# Thiamine pyrophosphokinase (TPK1), Sus scrofa

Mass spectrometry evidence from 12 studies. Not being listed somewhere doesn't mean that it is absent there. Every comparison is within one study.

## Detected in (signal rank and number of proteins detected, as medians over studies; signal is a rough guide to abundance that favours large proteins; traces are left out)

fermented sausage (Sus scrofa with Lactococcus lactis) | no. 430 of 1900 (1 study)
skeletal muscle | no. 1200 of 3000 (1 study)
pancreas | no. 1900 of 6500 (2 studies, 1500 to 2200)
stomach fundus | no. 1400 of 2400 (1 study)
longissimus dorsi muscle | no. 2100 of 5100 (1 study)
jejunum | no. 1800 of 3500 (1 study)
stomach pylorus | no. 1800 of 3000 (1 study)
liver | no. 2500 of 5600 (1 study)
kidney | no. 2000 of 3300 (1 study)
lung | no. 2600 of 4600 (1 study)
distal colon | no. 2200 of 3200 (1 study)
left ventricle | no. 3200 of 5000 (1 study)
right ventricle | no. 3500 of 5000 (1 study)
lung | no. 4200 of 6100 (1 study)

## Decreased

360 days vs 60 days of age [backfat of Ningxiang barrow pigs]: 1.3-fold (n=3)
Duchenne muscular dystrophy model (DMD exon 52 deletion) vs wild type [skeletal muscle (tibialis cranialis) of 3.5-month-old pigs]: 2.7-fold (n=3)